# Zea mays LOC100284304 60S ribosomal protein L9 [A0A804UA89]

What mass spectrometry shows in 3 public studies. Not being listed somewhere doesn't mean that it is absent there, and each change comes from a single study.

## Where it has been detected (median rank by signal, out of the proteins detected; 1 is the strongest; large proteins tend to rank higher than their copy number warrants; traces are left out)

  root [#560 of 1200 (1 study)]
  leaf [#710 of 1500 (3 studies, 480 to 760)]

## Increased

  PEG osmotic stress vs control in tolerant line, in leaves of popcorn maize seedlings of the osmotic-tolerant inbred line 1824-2: 4.1× (n=3)
  PEG osmotic stress vs control in sensitive line, in leaves of popcorn maize seedlings of the osmotic-sensitive inbred line 1877-3: 9.1× (n=3)